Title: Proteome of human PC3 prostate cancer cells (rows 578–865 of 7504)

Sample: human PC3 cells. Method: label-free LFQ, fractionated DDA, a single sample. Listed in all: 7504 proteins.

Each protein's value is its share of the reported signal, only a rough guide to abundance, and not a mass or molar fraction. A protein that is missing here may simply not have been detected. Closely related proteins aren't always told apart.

Nuclear autoantigenic sperm protein (NASP): 0.033%; Microtubule actin crosslinking factor 1 (MACF1): 0.033%; Dolichyl-diphosphooligosaccharide--protein glycosyltransferase subunit 2 (RPN2): 0.033%; Protein S100-A16 (S100A16): 0.033%; 26S proteasome non-ATPase regulatory subunit 3 (PSMD3): 0.033%; Chromodomain-helicase-DNA-binding protein 4 (CHD4): 0.033%; Protein S100-A13 (S100A13): 0.033%; Cyclin-dependent kinase 1 (CDK1): 0.033%; Eukaryotic initiation factor 4A-III (EIF4A3): 0.033%; Keratin, type II cytoskeletal 1 (KRT1): 0.033%; Probable ATP-dependent RNA helicase DDX6 (DDX6): 0.033%; Ephrin type-A receptor 2 (EPHA2): 0.033%; (E3-independent) E2 ubiquitin-conjugating enzyme (UBE2O): 0.033%; Integrin alpha-3 (ITGA3): 0.033%; Ubiquitin carboxyl-terminal hydrolase 9X (USP9X): 0.033%; Small ribosomal subunit protein eS28 (RPS28): 0.033%; Tryptophan--tRNA ligase, cytoplasmic (WARS1): 0.033%; Calpain-1 catalytic subunit (CAPN1): 0.033%; Fermitin family homolog 2 (FERMT2): 0.033%; Elongin-B (ELOB): 0.033%; Proteasome subunit beta type-5 (PSMB5): 0.032%; Growth factor receptor-bound protein 2 (GRB2): 0.032%; Heterogeneous nuclear ribonucleoprotein H3 (HNRNPH3): 0.032%; Protein arginine N-methyltransferase 1 (PRMT1): 0.032%.
Adenine phosphoribosyltransferase (APRT): 0.032%; Unconventional myosin-Ib (MYO1B): 0.032%; 26S proteasome non-ATPase regulatory subunit 13 (PSMD13): 0.032%; UV excision repair protein RAD23 homolog B (RAD23B): 0.032%; Adenylate kinase 4, mitochondrial (AK4): 0.032%; Heterochromatin protein 1-binding protein 3 (HP1BP3): 0.032%; DNA replication licensing factor MCM4 (MCM4): 0.032%; Dynamin-like GTPase OPA1, mitochondrial (OPA1): 0.032%; Actin-related protein 2 (ACTR2): 0.032%; Mitochondrial import inner membrane translocase subunit TIM44 (TIMM44): 0.032%; Isocitrate dehydrogenase [NADP] cytoplasmic (IDH1): 0.032%; Dynactin subunit 1 (DCTN1): 0.032%; Alpha-aminoadipic semialdehyde dehydrogenase (A0A384MDZ8): 0.032%; Histone H2A.V (H2AZ2/H2AZ1): 0.031%; Interleukin enhancer-binding factor 2 (ILF2): 0.031%; Catenin delta-1 (CTNND1): 0.031%; Glutaminase kidney isoform, mitochondrial (GLS): 0.031%; Tumor protein D52 (H0YC42): 0.031%; Small ribosomal subunit protein eS10 (RPS10-NUDT3): 0.031%; Apoptosis-inducing factor 1, mitochondrial (AIFM1): 0.031%; RNA transcription, translation and transport factor protein (RTRAF): 0.031%; Amino acid transporter heavy chain SLC3A2 (SLC3A2): 0.031%; Serpin H1 (SERPINH1): 0.031%; DnaJ homolog subfamily A member 1 (DNAJA1): 0.031%.
DNA replication licensing factor MCM2 (MCM2): 0.031%; Large ribosomal subunit protein eL34 (RPL34): 0.031%; Eukaryotic translation initiation factor 3 subunit J (EIF3J): 0.031%; Phenylalanine--tRNA ligase alpha subunit (FARSA): 0.031%; Cullin-2 (CUL2): 0.031%; Nucleoside diphosphate kinase A (NME1): 0.031%; Splicing factor U2AF 65 kDa subunit (U2AF2): 0.031%; 2-oxoglutarate dehydrogenase complex component E1 (OGDH): 0.031%; Heterogeneous nuclear ribonucleoprotein D-like (HNRNPDL): 0.031%; Core histone macro-H2A.1 (MACROH2A1): 0.031%; Protein LYRIC (MTDH): 0.031%; MARCKS-related protein (MARCKSL1): 0.031%; Macrophage-capping protein (CAPG): 0.031%; V-type proton ATPase catalytic subunit A (ATP6V1A): 0.031%; Ran GTPase-activating protein 1 (RANGAP1): 0.031%; Acidic leucine-rich nuclear phosphoprotein 32 family member A (ANP32A): 0.031%; Membrane-associated progesterone receptor component 1 (PGRMC1): 0.031%; Cytochrome c oxidase subunit 4 isoform 1, mitochondrial (COX4I1): 0.03%; General transcription factor II-I (B4DH52): 0.03%; Structural maintenance of chromosomes protein 3 (SMC3): 0.03%; Mesencephalic astrocyte-derived neurotrophic factor (MANF): 0.03%; Hypoxanthine-guanine phosphoribosyltransferase (HPRT1): 0.03%; Gelsolin (GSN): 0.03%; Nascent polypeptide-associated complex subunit alpha, muscle-specific form (NACA): 0.03%.
N(G),N(G)-dimethylarginine dimethylaminohydrolase 1 (DDAH1): 0.03%; Leukotriene A-4 hydrolase (LTA4H): 0.03%; CENTG1: 0.03%; RNA-binding protein FXR1 (FXR1): 0.03%; Enhancer of rudimentary homolog (ERH): 0.03%; Cytoplasmic dynein 1 intermediate chain 2 (DYNC1I2): 0.03%; Neutral cholesterol ester hydrolase 1 (NCEH1): 0.03%; Cell division control protein 42 homolog (CDC42): 0.03%; Acylamino-acid-releasing enzyme (APEH): 0.03%; Electron transfer flavoprotein subunit beta (ETFB): 0.03%; Integrin alpha-6 (ITGA6): 0.03%; Glutathione S-transferase omega-1 (GSTO1): 0.03%; Signal peptide peptidase (HM13): 0.03%; Complement component 1 Q subcomponent-binding protein, mitochondrial (C1QBP): 0.03%; Protein transport protein Sec23A (SEC23A): 0.03%; Large ribosomal subunit protein eL32 (RPL32): 0.03%; Ras-related C3 botulinum toxin substrate 1 (RAC1): 0.03%; Serine-threonine kinase receptor-associated protein (STRAP): 0.03%; EH domain-containing protein 4 (EHD4): 0.03%; Prosaposin (PSAP): 0.03%; Signal recognition particle 14 kDa protein (SRP14): 0.03%; ATP synthase F(1) complex subunit gamma, mitochondrial (ATP5F1C): 0.03%; Lactoylglutathione lyase (GLO1): 0.03%; Apoptotic chromatin condensation inducer 1 (ACIN1): 0.03%.
ATP-binding cassette sub-family F member 1 (ABCF1): 0.03%; THO complex subunit 4 (ALYREF): 0.029%; Glutaredoxin-3 (GLRX3): 0.029%; Nuclear pore complex protein Nup93 (NUP93): 0.029%; N-alpha-acetyltransferase 15, NatA auxiliary subunit (NAA15): 0.029%; Presequence protease, mitochondrial (PITRM1): 0.029%; CD44 antigen (CD44): 0.029%; FACT complex subunit SPT16 (SUPT16H): 0.029%; Poly(U)-binding-splicing factor PUF60 (PUF60): 0.029%; EF-hand domain-containing protein D2 (EFHD2): 0.029%; Aldo-keto reductase family 1 member A1 (AKR1A1): 0.029%; Proliferation marker protein Ki-67 (MKI67): 0.029%; Protein DEK (DEK): 0.029%; Cytoskeleton-associated protein 5 (CKAP5): 0.029%; Biliverdin reductase A (BLVRA): 0.029%; Treacle protein (TCOF1): 0.029%; BAG family molecular chaperone regulator 3 (BAG3): 0.029%; X-linked retinitis pigmentosa GTPase regulator-interacting protein 1 (RPGRIP1): 0.029%; Thioredoxin domain-containing protein 5 (TXNDC5): 0.029%; Endoplasmic reticulum resident protein 29 (ERP29): 0.029%; Large ribosomal subunit protein eL33 (RPL35A): 0.029%; Histone H3-7 (H3-7): 0.028%; Keratin, type I cytoskeletal 14 (KRT14): 0.028%; Luc7-like protein (LUC7L2): 0.028%.
Serine/arginine repetitive matrix protein 2 (SRRM2): 0.028%; Large ribosomal subunit protein eL28 (RPL28): 0.028%; Flap endonuclease 1 (FEN1): 0.028%; Histone-binding protein RBBP4 (RBBP4): 0.028%; General vesicular transport factor p115 (USO1): 0.028%; Signal recognition particle subunit SRP68 (SRP68): 0.028%; Pterin-4-alpha-carbinolamine dehydratase (PCBD1): 0.028%; PAT complex subunit CCDC47 (CCDC47): 0.028%; Spermidine synthase (SRM): 0.028%; Eukaryotic translation initiation factor 6 (EIF6): 0.028%; S-formylglutathione hydrolase (ESD): 0.028%; Mitochondrial import receptor subunit TOM70 (TOMM70): 0.028%; DNA replication licensing factor MCM7 (MCM7): 0.028%; Translin (TSN): 0.028%; Superoxide dismutase [Mn], mitochondrial (SOD2): 0.028%; Emerin (EMD): 0.028%; Golgin subfamily B member 1 (GOLGB1): 0.028%; DNA replication licensing factor MCM5 (MCM5): 0.028%; Carboxymethylenebutenolidase homolog (CMBL): 0.028%; 4-trimethylaminobutyraldehyde dehydrogenase (ALDH9A1): 0.028%; Nucleolar protein 58 (NOP58): 0.028%; Mitogen-activated protein kinase 1 (MAPK1): 0.028%; Eukaryotic translation initiation factor 3 subunit F (EIF3F): 0.028%; Monocarboxylate transporter 4 (SLC16A3): 0.028%.
Calpastatin (CAST): 0.028%; F-actin-capping protein subunit alpha-2 (CAPZA2): 0.028%; DnaJ homolog subfamily C member 9 (DNAJC9): 0.027%; Large ribosomal subunit protein uL13 (RPL13A): 0.027%; Coronin-1B (CORO1B): 0.027%; KH domain-containing, RNA-binding, signal transduction-associated protein 1 (KHDRBS1): 0.027%; Myotrophin (MTPN): 0.027%; Ras-related protein Rab-14 (RAB14): 0.027%; Annexin A4 (ANXA4): 0.027%; ADP/ATP translocase 3 (SLC25A6): 0.027%; Structural maintenance of chromosomes protein 1A (SMC1A): 0.027%; Tight junction protein 1 (TJP1): 0.027%; DNA (cytosine-5)-methyltransferase 1 (DNMT1): 0.027%; Coatomer subunit epsilon (COPE): 0.027%; Small ribosomal subunit protein eS26 (RPS26): 0.027%; Activator of 90 kDa heat shock protein ATPase homolog 1 (AHSA1): 0.027%; Insulin-like growth factor 2 mRNA-binding protein 2 (IGF2BP2): 0.027%; ATP-dependent RNA helicase DHX30 (DHX30): 0.026%; Eukaryotic translation initiation factor 3 subunit D (EIF3D): 0.026%; Large ribosomal subunit protein uL14 (RPL23): 0.026%; Adenylate kinase 2, mitochondrial (AK2): 0.026%; Double-stranded RNA-binding protein Staufen homolog 1 (STAU1): 0.026%; Transmembrane emp24 domain-containing protein 10 (TMED10): 0.026%; Nardilysin (NRDC): 0.026%.
Adenylosuccinate synthetase isozyme 2 (ADSS2): 0.026%; Clathrin interactor 1 isoform 2 (CLINT1): 0.026%; Adenosine 5'-monophosphoramidase HINT1 (HINT1): 0.026%; Protein transport protein Sec61 subunit alpha isoform 1 (SEC61A1): 0.026%; Protein-L-isoaspartate(D-aspartate) O-methyltransferase (PCMT1): 0.026%; Myeloid-derived growth factor (MYDGF): 0.026%; 26S proteasome non-ATPase regulatory subunit 6 (PSMD6): 0.026%; Nuclear pore complex protein Nup155 (NUP155): 0.026%; Testin (TES): 0.026%; Eukaryotic translation initiation factor 3 subunit E (EIF3E): 0.026%; Serine/arginine-rich splicing factor 9 (SRSF9): 0.026%; Large ribosomal subunit protein eL24 (RPL24): 0.026%; RNA-binding protein 8A (RBM8A): 0.026%; Malectin (MLEC): 0.026%; Transcription factor p65 (RELA): 0.026%; CTP synthase 1 (CTPS1): 0.026%; Vesicular integral-membrane protein VIP36 (LMAN2): 0.026%; Phosphoserine aminotransferase (PSAT1): 0.025%; Quinone oxidoreductase (CRYZ): 0.025%; FACT complex subunit SSRP1 (SSRP1): 0.025%; Small nuclear ribonucleoprotein Sm D2 (SNRPD2): 0.025%; UDP-glucose:glycoprotein glucosyltransferase 1 (UGGT1): 0.025%; Elongin-C (ELOC): 0.025%; Putative heat shock protein HSP 90-beta 2 (HSP90AB2P): 0.025%.
Enoyl-CoA hydratase, mitochondrial (ECHS1): 0.025%; Dihydrolipoyllysine-residue succinyltransferase component of 2-oxoglutarate dehydrogenase complex, mitochondrial (DLST): 0.025%; Purine nucleoside phosphorylase (PNP): 0.025%; Cytoplasmic FMR1-interacting protein 1 (CYFIP1): 0.025%; 26S proteasome non-ATPase regulatory subunit 7 (PSMD7): 0.025%; Cytoplasmic dynein 1 light intermediate chain 1 (DYNC1LI1): 0.025%; Serine/threonine-protein phosphatase 2A catalytic subunit alpha isoform (PPP2CA): 0.025%; Kinesin light chain 1 (KLC1): 0.025%; Cofilin-2 (CFL2): 0.025%; Copine-1 (CPNE1): 0.025%; Cysteine--tRNA ligase, cytoplasmic (B4DPV7): 0.025%; Importin subunit alpha-1 (KPNA2): 0.025%; Nuclear pore complex protein Nup205 (NUP205): 0.025%; AP-2 complex subunit beta (AP2B1): 0.025%; Twinfilin-1 (TWF1): 0.025%; Pyridoxal kinase (PDXK): 0.025%; 182 kDa tankyrase-1-binding protein (TNKS1BP1): 0.024%; Eukaryotic peptide chain release factor subunit 1 (ETF1): 0.024%; PDLIM5: 0.024%; Casein kinase II subunit alpha (CSNK2A1/CSNK2A3): 0.024%; eIF5-mimic protein 1 (BZW2): 0.024%; Tubulin-specific chaperone A (TBCA): 0.024%; Histidine--tRNA ligase, cytoplasmic (HARS1): 0.024%; S-phase kinase-associated protein 1 (SKP1): 0.024%.
Plastin-2 (LCP1): 0.024%; Signal transducer and activator of transcription 1-alpha/beta (STAT1): 0.024%; Clathrin light chain A (CLTA): 0.024%; Endoribonuclease LACTB2 (LACTB2): 0.024%; Pyruvate dehydrogenase E1 component subunit beta, mitochondrial (PDHB): 0.024%; Rab GDP dissociation inhibitor alpha (GDI1): 0.024%; Dipeptidyl peptidase 3 (DPP3): 0.024%; Myb-binding protein 1A (MYBBP1A): 0.024%; Signal recognition particle subunit SRP54 (SRP54): 0.024%; Ataxin-2-like protein (ATXN2L): 0.024%; Cysteine and histidine-rich domain-containing protein 1 (CHORDC1): 0.024%; Glycerol-3-phosphate dehydrogenase, mitochondrial (GPD2): 0.024%; TP53-binding protein 1 (TP53BP1): 0.024%; Actin-related protein 2/3 complex subunit 1A (A0A1W2PNV4): 0.024%; Protein Niban 2 (NIBAN2): 0.024%; Glutamate dehydrogenase 1, mitochondrial (GLUD1): 0.024%; UMP-CMP kinase (CMPK1): 0.024%; Dynactin subunit 2 (DCTN2): 0.024%; Large proline-rich protein BAG6 (BAG6): 0.024%; Myosin-10 (MYH10): 0.024%; Nuclear pore complex protein Nup98-Nup96 (NUP98): 0.023%; Ras-related protein Rap-1b (RAP1B/RAP1BL): 0.023%; Ribose-phosphate pyrophosphokinase 2 (PRPS2): 0.023%; Transcription elongation regulator 1 (TCERG1): 0.023%.
Single-stranded DNA-binding protein, mitochondrial (SSBP1): 0.023%; Protein transport protein Sec23B (SEC23B): 0.023%; Succinate--CoA ligase [ADP/GDP-forming] subunit alpha, mitochondrial (SUCLG1): 0.023%; Tubulin beta-3 chain (TUBB3): 0.023%; Proteasome subunit alpha type-4 (PSMA4): 0.023%; Heterogeneous nuclear ribonucleoprotein A0 (HNRNPA0): 0.023%; 14-3-3 protein eta (YWHAH): 0.023%; GDP-L-fucose synthase (GFUS): 0.023%; Cytochrome c (CYCS): 0.023%; Polyadenylate-binding protein (PABPC4): 0.023%; Aminopeptidase RNPEPL1 (RNPEPL1): 0.023%; Band 4.1-like protein 2 (EPB41L2): 0.023%; Ribosomal protein S6 kinase alpha-3 (RPS6KA3): 0.023%; Delta(3,5)-Delta(2,4)-dienoyl-CoA isomerase, mitochondrial (ECH1): 0.023%; Inositol 1,4,5-trisphosphate-gated calcium channel ITPR3 (ITPR3): 0.023%; Far upstream element-binding protein 1 (B4E0X8): 0.023%; Septin-11 (SEPTIN11): 0.023%; DNA topoisomerase 2-alpha (TOP2A): 0.023%; Aspartate aminotransferase, cytoplasmic (GOT1): 0.023%; CAP-Gly domain-containing linker protein 1 (CLIP1): 0.023%; Ribosome maturation protein SBDS (SBDS): 0.023%; Mitochondrial adenyl nucleotide antiporter SLC25A24 (SLC25A24): 0.023%; ATP-dependent 6-phosphofructokinase, muscle type (PFKM): 0.023%; Structural maintenance of chromosomes flexible hinge domain-containing protein 1 (SMCHD1): 0.023%.
TATA-binding protein-associated factor 2N (TAF15): 0.023%; Cathepsin D (CTSD): 0.023%; ATP synthase peripheral stalk subunit OSCP, mitochondrial (ATP5PO): 0.022%; Hsc70-interacting protein (ST13/ST13P5): 0.022%; ATP synthase peripheral stalk subunit b, mitochondrial (ATP5PB): 0.022%; HLA class I histocompatibility antigen, A alpha chain (HLA-A): 0.022%; Large ribosomal subunit protein eL30 (RPL30): 0.022%; Adenylate kinase isoenzyme 1 (AK1): 0.022%; Lamina-associated polypeptide 2, isoform alpha (TMPO): 0.022%; 5'-3' exoribonuclease 2 (XRN2): 0.022%; tRNA methyltransferase 10 homolog C (TRMT10C): 0.022%; Peroxisomal multifunctional enzyme type 2 (HSD17B4): 0.022%; Tyrosine-protein phosphatase non-receptor type 11 (PTPN11): 0.022%; Dihydrolipoyllysine-residue acetyltransferase component of pyruvate dehydrogenase complex, mitochondrial (DLAT): 0.022%; Mitochondrial proton/calcium exchanger protein (LETM1): 0.022%; Cellular retinoic acid-binding protein 2 (CRABP2): 0.022%; Inorganic pyrophosphatase 2, mitochondrial (PPA2): 0.022%; Vesicle-trafficking protein SEC22b (SEC22B): 0.022%; Dihydropyrimidinase-related protein 3 (DPYSL3): 0.022%; UTP--glucose-1-phosphate uridylyltransferase (A0A140VKE1): 0.022%; Splicing factor 3A subunit 3 (SF3A3): 0.022%; Cytosol aminopeptidase (LAP3): 0.022%; Regulator of chromosome condensation (RCC1): 0.022%; Cysteine-rich protein 1 (CRIP1): 0.022%.